== E2F1 immunoprecipitates from human HCT116 cells treated with a PRMT5 inhibitor, compared with an E2F1-knockout control ==

PRMT5 is an arginine methyltransferase that places symmetric dimethyl marks on proteins, including E2F1 and spliceosomal Sm proteins. Its inhibition alters alternative splicing. Wild-type HCT116 colorectal carcinoma cells were treated with the PRMT5 inhibitor T1-44 at 1 µM for 48 hours, and E2F1 was then immunoprecipitated. The same immunoprecipitation in untreated E2F1-knockout HCT116 cells served as the background control.

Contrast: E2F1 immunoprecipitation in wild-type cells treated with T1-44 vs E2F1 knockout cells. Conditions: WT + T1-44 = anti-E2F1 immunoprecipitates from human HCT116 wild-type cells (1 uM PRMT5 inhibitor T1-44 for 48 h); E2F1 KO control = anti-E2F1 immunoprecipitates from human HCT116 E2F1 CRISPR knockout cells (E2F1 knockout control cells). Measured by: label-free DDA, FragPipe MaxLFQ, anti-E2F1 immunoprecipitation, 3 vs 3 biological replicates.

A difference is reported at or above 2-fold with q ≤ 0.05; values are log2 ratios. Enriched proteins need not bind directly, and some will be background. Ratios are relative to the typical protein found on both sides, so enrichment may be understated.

Of 252 proteins tested, 2 were enriched.

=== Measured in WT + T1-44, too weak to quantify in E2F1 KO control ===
E2F1, Transcription factor E2F1 [Q01094]: 3/3 replicates
TFDP1, Transcription factor Dp-1 [Q14186]: 3/3 replicates

E2F1 and its DNA-binding partner DP-1 are among the proteins recovered specifically from treated wild-type cells, so the E2F1–DP1 heterodimer is still captured under PRMT5 inhibition. The knockout control was not treated with the inhibitor. This comparison therefore identifies E2F1-dependent partners but does not by itself isolate effects of the drug.